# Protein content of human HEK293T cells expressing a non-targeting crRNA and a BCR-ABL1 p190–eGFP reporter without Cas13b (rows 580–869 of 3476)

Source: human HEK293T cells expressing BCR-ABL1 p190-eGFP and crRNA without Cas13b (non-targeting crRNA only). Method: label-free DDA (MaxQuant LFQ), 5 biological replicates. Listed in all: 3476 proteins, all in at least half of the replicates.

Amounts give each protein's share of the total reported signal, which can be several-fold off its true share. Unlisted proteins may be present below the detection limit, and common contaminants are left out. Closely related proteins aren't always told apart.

Rank	Gene	Accession	Protein name	Abundance (ppm)
580	NSDHL	Q15738	Sterol-4-alpha-carboxylate 3-dehydrogenase, decarboxylating	250
581	MRTO4	Q9UKD2	mRNA turnover protein 4 homolog	250
582	ACTR1A	P61163	Alpha-centractin	250
583	IARS1	P41252	Isoleucine--tRNA ligase, cytoplasmic	250
584	CNBP	P62633	CCHC-type zinc finger nucleic acid binding protein	250
585	SF3A3	Q12874	Splicing factor 3A subunit 3	250
586	PSMB4	P28070	Proteasome subunit beta type-4	250
587	PAFAH1B2	P68402	Platelet-activating factor acetylhydrolase IB subunit alpha2	250
588	AIFM1	O95831	Apoptosis-inducing factor 1, mitochondrial	250
589	PRRC2A	P48634	Protein PRRC2A	240
590	EEF1A2	Q05639	Elongation factor 1-alpha 2	240
591	SUMO1	P63165	Small ubiquitin-related modifier 1	240
592	EIF4G1	Q04637	Eukaryotic translation initiation factor 4 gamma 1	240
593	EPHX1	P07099	Epoxide hydrolase 1	240
594	WDR12	Q9GZL7	Ribosome biogenesis protein WDR12	240
595	MCM7	P33993	DNA replication licensing factor MCM7	240
596	SMAP	O00193	Small acidic protein	240
597	RAP1B/RAP1BL	P61224	Ras-related protein Rap-1b	240
598	EZR	P15311	Ezrin	240
599	COPB1	P53618	Coatomer subunit beta	240
600	HADHA	P40939	Trifunctional enzyme subunit alpha, mitochondrial	240
601	EIF3D	O15371	Eukaryotic translation initiation factor 3 subunit D	240
602	RBM8A	Q9Y5S9	RNA-binding protein 8A	240
603	PSMB5	P28074	Proteasome subunit beta type-5	240
604	LARS1	Q9P2J5	Leucine--tRNA ligase, cytoplasmic	240
605	CDC5L	Q99459	Cell division cycle 5-like protein	240
606	GLRX3	O76003	Glutaredoxin-3	240
607	FDPS	P14324	Farnesyl pyrophosphate synthase	240
608	GRHPR	Q9UBQ7	Glyoxylate reductase/hydroxypyruvate reductase	240
609	ATP1B3	P54709	Sodium/potassium-transporting ATPase subunit beta-3	240
610	FEN1	P39748	Flap endonuclease 1	240
611	DCTN3	O75935	Dynactin subunit 3	240
612	KATNAL2	Q8IYT4	Katanin p60 ATPase-containing subunit A-like 2	240
613	DDX6	P26196	Probable ATP-dependent RNA helicase DDX6	240
614	EIF4B	P23588	Eukaryotic translation initiation factor 4B	240
615	EIF3E	P60228	Eukaryotic translation initiation factor 3 subunit E	240
616	LAMC1	P11047	Laminin subunit gamma-1	230
617	NIPSNAP1	Q9BPW8	Protein NipSnap homolog 1	230
618	GNB1	P62873	Guanine nucleotide-binding protein G(I)/G(S)/G(T) subunit beta-1	230
619	VCL	P18206	Vinculin	230
620	PNP	P00491	Purine nucleoside phosphorylase	230
621	FSCN1	Q16658	Fascin	230
622	TWF2	Q6IBS0	Twinfilin-2	230
623	RARS1	P54136	Arginine--tRNA ligase, cytoplasmic	230
624	ERH	P84090	Enhancer of rudimentary homolog	230
625	HSPH1	Q92598	Heat shock protein 105 kDa	230
626	SARNP	P82979	SAP domain-containing ribonucleoprotein	230
627	ADH5	P11766	Alcohol dehydrogenase class-3	230
628	DDX1	Q92499	ATP-dependent RNA helicase DDX1	230
629	SLC1A5	Q15758	Neutral amino acid transporter B(0)	230
630	DRG1	Q9Y295	Developmentally-regulated GTP-binding protein 1	230
631	ATP5MF-PTCD1	G3V325	Pentatricopeptide repeat-containing protein 1, mitochondrial	230
632	FARSA	Q9Y285	Phenylalanine--tRNA ligase alpha subunit	230
633	ACP1	P24666	Low molecular weight phosphotyrosine protein phosphatase	230
634	FABP5	Q01469	Fatty acid-binding protein 5	230
635	LBR	Q14739	Delta(14)-sterol reductase LBR	230
636	PPP1CC	P36873	Serine/threonine-protein phosphatase PP1-gamma catalytic subunit	230
637	PSMB3	P49720	Proteasome subunit beta type-3	230
638	UBE2N	P61088	Ubiquitin-conjugating enzyme E2 N	230
639	CAD	P27708	Multifunctional protein CAD	230
640	SEPTIN2	Q15019	Septin-2	230
641	EXOSC3	Q9NQT5	Exosome complex component RRP40	230
642	GTF2I	P78347	General transcription factor II-I	230
643	CDV3	Q9UKY7	Protein CDV3 homolog	230
644	ARF4	P18085	ADP-ribosylation factor 4	230
645	OTUB1	Q96FW1	Ubiquitin thioesterase OTUB1	230
646	SF3B2	Q13435	Splicing factor 3B subunit 2	230
647	AKR1A1	P14550	Aldo-keto reductase family 1 member A1	220
648	RBM14	Q96PK6	RNA-binding protein 14	220
649	ATP5MG	O75964	ATP synthase F(0) complex subunit g, mitochondrial	220
650	ACTR2	P61160	Actin-related protein 2	220
651	TP53	P04637	Cellular tumor antigen p53	220
652	SNRPA1	P09661	U2 small nuclear ribonucleoprotein A'	220
653	UBE2I	P63279	SUMO-conjugating enzyme UBC9	220
654	API5	Q9BZZ5	Apoptosis inhibitor 5	220
655	BCLAF1	Q9NYF8	Bcl-2-associated transcription factor 1	220
656	MCTS1	Q9ULC4	Malignant T-cell-amplified sequence 1	220
657	HAT1	O14929	Histone acetyltransferase type B catalytic subunit	220
658	ABL1	P00519	Tyrosine-protein kinase ABL1	220
659	CRABP2	P29373	Cellular retinoic acid-binding protein 2	220
660	EWSR1	Q01844	RNA-binding protein EWS	220
661	GRSF1	Q12849	G-rich sequence factor 1	220
662	NUTF2	P61970	Nuclear transport factor 2	220
663	BZW1	Q7L1Q6	eIF5-mimic protein 2	220
664	DSTN	P60981	Destrin	220
665	CLNS1A	P54105	Methylosome subunit pICln	220
666	SNRPB2	P08579	U2 small nuclear ribonucleoprotein B''	220
667	AARS1	P49588	Alanine--tRNA ligase, cytoplasmic	220
668	PSMA3	P25788	Proteasome subunit alpha type-3	220
669	CTPS2	Q9NRF8	CTP synthase 2	210
670	ABCF2	Q9UG63	ATP-binding cassette sub-family F member 2	210
671	RAC1	P63000	Ras-related C3 botulinum toxin substrate 1	210
672	NOP58	Q9Y2X3	Nucleolar protein 58	210
673	CSDE1	O75534	Cold shock domain-containing protein E1	210
674	HACD3	Q9P035	Very-long-chain (3R)-3-hydroxyacyl-CoA dehydratase 3	210
675	PSME3	P61289	Proteasome activator complex subunit 3	210
676	ATP5F1EP2/ATP5F1E	Q5VTU8	ATP synthase subunit epsilon-like protein, mitochondrial	210
677	NUDT5	Q9UKK9	ADP-sugar pyrophosphatase	210
678	DUT	P33316	Deoxyuridine 5'-triphosphate nucleotidohydrolase, mitochondrial	210
679	SAR1A	Q9NR31	Small COPII coat GTPase SAR1A	210
680	TSN	Q15631	Translin	210
681	LTA4H	P09960	Leukotriene A-4 hydrolase	210
682	IDH1	O75874	Isocitrate dehydrogenase [NADP] cytoplasmic	210
683	PSMD14	O00487	26S proteasome non-ATPase regulatory subunit 14	210
684	MRI1	Q9BV20	Methylthioribose-1-phosphate isomerase	210
685	CDC42	P60953	Cell division control protein 42 homolog	210
686	RANGAP1	P46060	Ran GTPase-activating protein 1	210
687	HSPB1	P04792	Heat shock protein beta-1	210
688	DNAJA1	P31689	DnaJ homolog subfamily A member 1	210
689	NOP2	P46087	28S rRNA (cytosine(4447)-C(5))-methyltransferase	210
690	LSM4	Q9Y4Z0	U6 snRNA-associated Sm-like protein LSm4	210
691	PIN4	Q9Y237	Peptidyl-prolyl cis-trans isomerase NIMA-interacting 4	210
692	CYC1	P08574	Cytochrome c1, heme protein, mitochondrial	200
693	PDHB	P11177	Pyruvate dehydrogenase E1 component subunit beta, mitochondrial	200
694	RTN3	O95197	Reticulon-3	200
695	PFN2	G5E9Q6	Profilin	200
696	NUDC	Q9Y266	Nuclear migration protein nudC	200
697	SEC61A1	P61619	Protein transport protein Sec61 subunit alpha isoform 1	200
698	RBM39	Q14498	RNA-binding protein 39	200
699	SRRM1	Q8IYB3	Serine/arginine repetitive matrix protein 1	200
700	TLN1	Q9Y490	Talin-1	200
701	PSMD6	Q15008	26S proteasome non-ATPase regulatory subunit 6	200
702	TMEM109	Q9BVC6	Voltage-gated monoatomic cation channel TMEM109	200
703	MRPS22	P82650	Small ribosomal subunit protein mS22	200
704	MAP4	P27816	Microtubule-associated protein 4	200
705	GOT1	P17174	Aspartate aminotransferase, cytoplasmic	200
706	STRBP	Q96SI9	Spermatid perinuclear RNA-binding protein	200
707	NANS	Q9NR45	N-acetylneuraminate-9-phosphate synthase	200
708	PFAS	O15067	Phosphoribosylformylglycinamidine synthase	200
709	VBP1	P61758	Prefoldin subunit 3	200
710	NDUFS1	P28331	NADH-ubiquinone oxidoreductase 75 kDa subunit, mitochondrial	200
711	GDI1	P31150	Rab GDP dissociation inhibitor alpha	200
712	ATP5PB	P24539	ATP synthase peripheral stalk subunit b, mitochondrial	200
713	NSL1	Q96IY1	Kinetochore-associated protein NSL1 homolog	200
714	USP5	P45974	Ubiquitin carboxyl-terminal hydrolase 5	200
715	PSMD12	O00232	26S proteasome non-ATPase regulatory subunit 12	200
716	RAB5C	P51148	Ras-related protein Rab-5C	200
717	RAD23B	P54727	UV excision repair protein RAD23 homolog B	200
718	COX6C	P09669	Cytochrome c oxidase subunit 6C	200
719	HMGA1	P17096	High mobility group protein HMG-I/HMG-Y	200
720	SRP9	P49458	Signal recognition particle 9 kDa protein	200
721	PRPS2	P11908	Ribose-phosphate pyrophosphokinase 2	190
722	DCTN1	Q14203	Dynactin subunit 1	190
723	COMT	P21964	Catechol O-methyltransferase	190
724	ACAT2	Q9BWD1	Acetyl-CoA acetyltransferase, cytosolic	190
725	NAA10	P41227	N-alpha-acetyltransferase 10	190
726	EIF3F	O00303	Eukaryotic translation initiation factor 3 subunit F	190
727	MTHFD1L	Q6UB35	Monofunctional C1-tetrahydrofolate synthase, mitochondrial	190
728	SLC25A1	P53007	Tricarboxylate transport protein, mitochondrial	190
729	PSMC4	P43686	26S proteasome regulatory subunit 6B	190
730	ETFB	P38117	Electron transfer flavoprotein subunit beta	190
731	AIMP1	Q12904	Aminoacyl tRNA synthase complex-interacting multifunctional protein 1	190
732	BTF3L4	Q96K17	Transcription factor BTF3 homolog 4	190
733	EIF4E	P06730	Eukaryotic translation initiation factor 4E	190
734	CDC37	Q16543	Hsp90 co-chaperone Cdc37	190
735	NOP56	O00567	Nucleolar protein 56	190
736	CPSF6	Q16630	Cleavage and polyadenylation specificity factor subunit 6	190
737	PHF6	Q8IWS0	PHD finger protein 6	190
738	RRP1B	Q14684	Ribosomal RNA processing protein 1 homolog B	190
739	CAP1	Q01518	Adenylyl cyclase-associated protein 1	190
740	PPP2CA	P67775	Serine/threonine-protein phosphatase 2A catalytic subunit alpha isoform	190
741	RNPS1	Q15287	RNA-binding protein with serine-rich domain 1	190
742	HMBS	P08397	Porphobilinogen deaminase	190
743	TRA2A	Q13595	Transformer-2 protein homolog alpha	190
744	RPA1	P27694	Replication protein A 70 kDa DNA-binding subunit	190
745	IMMT	Q16891	MICOS complex subunit MIC60	190
746	UQCRFS1/UQCRFS1P1	P47985	Cytochrome b-c1 complex subunit Rieske, mitochondrial	190
747	PPP6C	O00743	Serine/threonine-protein phosphatase 6 catalytic subunit	190
748	SEPTIN7	Q16181	Septin-7	190
749	AIMP2	Q13155	Aminoacyl tRNA synthase complex-interacting multifunctional protein 2	190
750	RO60	P10155	RNA-binding protein RO60	190
751	LMNB2	Q03252	Lamin-B2	180
752	ARPC1A	E9PF58	Actin related protein 2/3 complex subunit 1A	180
753	CRKL	P46109	Crk-like protein	180
754	H1-3	P16402	Histone H1.3	180
755	PSMD13	Q9UNM6	26S proteasome non-ATPase regulatory subunit 13	180
756	MTCH2	Q9Y6C9	Mitochondrial carrier homolog 2	180
757	DAZAP1	Q96EP5	DAZ-associated protein 1	180
758	ATP5MK	Q96IX5	ATP synthase F(0) complex subunit k, mitochondrial	180
759	GNAI2	P04899	Guanine nucleotide-binding protein G(i) subunit alpha-2	180
760	FLNB	O75369	Filamin-B	180
761	WDR1	O75083	WD repeat-containing protein 1	180
762	HDHD5	Q9BXW7	Haloacid dehalogenase-like hydrolase domain-containing 5	180
763	SLC25A11	Q02978	Mitochondrial 2-oxoglutarate/malate carrier protein	180
764	GSPT1	P15170	Eukaryotic peptide chain release factor GTP-binding subunit ERF3A	180
765	AGK	Q53H12	Acylglycerol kinase, mitochondrial	180
766	EIF5	P55010	Eukaryotic translation initiation factor 5	180
767	PRPF31	Q8WWY3	U4/U6 small nuclear ribonucleoprotein Prp31	180
768	TACO1	Q9BSH4	Translational activator of cytochrome c oxidase 1	180
769	EIF2S1	P05198	Eukaryotic translation initiation factor 2 subunit 1	180
770	LSM8	O95777	U6 snRNA-associated Sm-like protein LSm8	180
771	MMS19	Q96T76	MMS19 nucleotide excision repair protein homolog	180
772	NPM3	O75607	Nucleoplasmin-3	180
773	PSMB7	Q99436	Proteasome subunit beta type-7	180
774	PTMA	P06454	Prothymosin alpha	180
775	CDS2	O95674	Phosphatidate cytidylyltransferase 2	180
776	SAP18	O00422	Histone deacetylase complex subunit SAP18	180
777	DDX39A	O00148	ATP-dependent RNA helicase DDX39A	180
778	VRK1	Q99986	Serine/threonine-protein kinase VRK1	180
779	RPLP1	P05386	Large ribosomal subunit protein P1	180
780	EIF3K	Q9UBQ5	Eukaryotic translation initiation factor 3 subunit K	180
781	NDUFA10	O95299	NADH dehydrogenase [ubiquinone] 1 alpha subcomplex subunit 10, mitochondrial	180
782	ALDH7A1	P49419	Alpha-aminoadipic semialdehyde dehydrogenase	180
783	MYL6	P60660	Myosin light polypeptide 6	180
784	ATP6V1A	P38606	V-type proton ATPase catalytic subunit A	170
785	MCM6	Q14566	DNA replication licensing factor MCM6	170
786	FAF2	Q96CS3	FAS-associated factor 2	170
787	DKC1	O60832	H/ACA ribonucleoprotein complex subunit DKC1	170
788	CAPRIN1	Q14444	Caprin-1	170
789	SF3B6	Q9Y3B4	Splicing factor 3B subunit 6	170
790	ACTR3	P61158	Actin-related protein 3	170
791	SDHB	P21912	Succinate dehydrogenase [ubiquinone] iron-sulfur subunit, mitochondrial	170
792	PSMC3	P17980	26S proteasome regulatory subunit 6A	170
793	PDLIM1	O00151	PDZ and LIM domain protein 1	170
794	GAR1	Q9NY12	H/ACA ribonucleoprotein complex subunit 1	170
795	RPRD1A	Q96P16	Regulation of nuclear pre-mRNA domain-containing protein 1A	170
796	CYB5B	O43169	Cytochrome b5 type B	170
797	MYH10	P35580	Myosin-10	170
798	PSMC6	P62333	26S proteasome regulatory subunit 10B	170
799	ALDH1B1	P30837	Aldehyde dehydrogenase X, mitochondrial	170
800	DLAT	P10515	Dihydrolipoyllysine-residue acetyltransferase component of pyruvate dehydrogenase complex, mitochondrial	170
801	ICE2	Q659A1	Little elongation complex subunit 2	170
802	WDR77	Q9BQA1	Methylosome protein WDR77	170
803	ERP44	Q9BS26	Endoplasmic reticulum resident protein 44	170
804	ETF1	P62495	Eukaryotic peptide chain release factor subunit 1	170
805	HNRNPUL2	Q1KMD3	Heterogeneous nuclear ribonucleoprotein U-like protein 2	170
806	LSM2	Q9Y333	U6 snRNA-associated Sm-like protein LSm2	170
807	PNPT1	Q8TCS8	Polyribonucleotide nucleotidyltransferase 1, mitochondrial	170
808	PSMD10	O75832	26S proteasome non-ATPase regulatory subunit 10	170
809	EDF1	O60869	Endothelial differentiation-related factor 1	170
810	PSMD3	O43242	26S proteasome non-ATPase regulatory subunit 3	170
811	MCM2	P49736	DNA replication licensing factor MCM2	170
812	MYL12A/MYL12B/MYL9	P19105	Myosin regulatory light chain 12A	170
813	PYCR1	P32322	Pyrroline-5-carboxylate reductase 1, mitochondrial	170
814	NDUFA13	Q9P0J0	NADH dehydrogenase [ubiquinone] 1 alpha subcomplex subunit 13	170
815	DSG2	Q14126	Desmoglein-2	170
816	NAXE	Q8NCW5	NAD(P)H-hydrate epimerase	170
817	UBE2V1	Q13404	Ubiquitin-conjugating enzyme E2 variant 1	170
818	MRPS2	Q9Y399	Small ribosomal subunit protein uS2m	170
819	PFDN2	Q9UHV9	Prefoldin subunit 2	170
820	MYDGF	Q969H8	Myeloid-derived growth factor	170
821	XRN2	Q9H0D6	5'-3' exoribonuclease 2	170
822	ECI1	P42126	Enoyl-CoA delta isomerase 1, mitochondrial	160
823	ALDH2	P05091	Aldehyde dehydrogenase, mitochondrial	160
824	EIF2S2	P20042	Eukaryotic translation initiation factor 2 subunit 2	160
825	FARSB	Q9NSD9	Phenylalanine--tRNA ligase beta subunit	160
826	NAP1L4	Q99733	Nucleosome assembly protein 1-like 4	160
827	SF1	Q15637	Splicing factor 1	160
828	PSMD2	Q13200	26S proteasome non-ATPase regulatory subunit 2	160
829	EEF1E1	O43324	Eukaryotic translation elongation factor 1 epsilon-1	160
830	FAM162A	Q96A26	Protein FAM162A	160
831	NOC3L	Q8WTT2	Nucleolar complex protein 3 homolog	160
832	TIMM44	O43615	Mitochondrial import inner membrane translocase subunit TIM44	160
833	RTRAF	Q9Y224	RNA transcription, translation and transport factor protein	160
834	TMX1	Q9H3N1	Thioredoxin-related transmembrane protein 1	160
835	CLIC4	Q9Y696	Chloride intracellular channel protein 4	160
836	MTX2	O75431	Metaxin-2	160
837	RBM4	Q9BWF3	RNA-binding protein 4	160
838	HDLBP	Q00341	Vigilin	160
839	GNB2	P62879	Guanine nucleotide-binding protein G(I)/G(S)/G(T) subunit beta-2	160
840	COPA	P53621	Coatomer subunit alpha	160
841	FH	P07954	Fumarate hydratase, mitochondrial	160
842	MCM5	P33992	DNA replication licensing factor MCM5	160
843	UBAP2L	Q14157	Ubiquitin-associated protein 2-like	160
844	ABCD3	P28288	ATP-binding cassette sub-family D member 3	160
845	FHL1	Q13642	Four and a half LIM domains protein 1	160
846	NUP205	Q92621	Nuclear pore complex protein Nup205	160
847	PPIF	P30405	Peptidyl-prolyl cis-trans isomerase F, mitochondrial	160
848	SUCLG1	P53597	Succinate--CoA ligase [ADP/GDP-forming] subunit alpha, mitochondrial	160
849	PSMD4	P55036	26S proteasome non-ATPase regulatory subunit 4	160
850	DHX16	O60231	Pre-mRNA-splicing factor ATP-dependent RNA helicase DHX16	160
851	G6PD	P11413	Glucose-6-phosphate 1-dehydrogenase	160
852	ALDH9A1	P49189	4-trimethylaminobutyraldehyde dehydrogenase	160
853	COPB2	P35606	Coatomer subunit beta'	160
854	AGO2	Q9UKV8	Protein argonaute-2	160
855	TRIP13	Q15645	Pachytene checkpoint protein 2 homolog	160
856	MAD2L1	Q13257	Mitotic spindle assembly checkpoint protein MAD2A	160
857	POLR2A	P24928	DNA-directed RNA polymerase II subunit RPB1	160
858	SF3A1	Q15459	Splicing factor 3A subunit 1	160
859	DPP9	Q86TI2	Dipeptidyl peptidase 9	160
860	MGST3	O14880	Glutathione S-transferase 3, mitochondrial	160
861	ATP2A2	P16615	Sarcoplasmic/endoplasmic reticulum calcium ATPase 2	150
862	MCM4	P33991	DNA replication licensing factor MCM4	150
863	PDAP1	Q13442	28 kDa heat- and acid-stable phosphoprotein	150
864	EIF3M	Q7L2H7	Eukaryotic translation initiation factor 3 subunit M	150
865	ELAC2	Q9BQ52	Zinc phosphodiesterase ELAC protein 2	150
866	PGM1	P36871	Phosphoglucomutase-1	150
867	ATAD3A	Q9NVI7	ATPase family AAA domain-containing protein 3A	150
868	IDH3A	P50213	Isocitrate dehydrogenase [NAD] subunit alpha, mitochondrial	150
869	RCN1	Q15293	Reticulocalbin-1	150